== Splicing factor YJU2 (YJU2), Saccharomyces cerevisiae ==

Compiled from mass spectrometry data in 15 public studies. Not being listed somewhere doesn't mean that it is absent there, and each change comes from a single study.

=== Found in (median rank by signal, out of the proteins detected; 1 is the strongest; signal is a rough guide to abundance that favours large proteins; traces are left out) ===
cultured cells: rank 2600 of 4200 (11 studies, middle half 2200 to 2800)

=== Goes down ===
Hsf1 depletion with Msn2/Msn4 deletion vs wild type, at 37 °C for 60 min [Saccharomyces cerevisiae cells]: 1.9x (n=3)

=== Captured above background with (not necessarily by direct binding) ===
HA-PUB1 WT pull-down vs background control pull-down [anti-HA pull-downs from Saccharomyces cerevisiae cell lysates]: 4x (n=5)
Prp43-TAP pull-down vs untagged control pull-down [TAP pull-downs from Saccharomyces cerevisiae BY4741 cells grown in YPD]: quantified only in Prp43-TAP (n=4)

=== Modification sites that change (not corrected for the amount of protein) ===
S194 phosphorylation (P28320): nitrogen starvation vs exponential growth, wild type [Saccharomyces cerevisiae wild-type cells grown in synthetic dextrose complete medium]: 2.7x lower (n=6)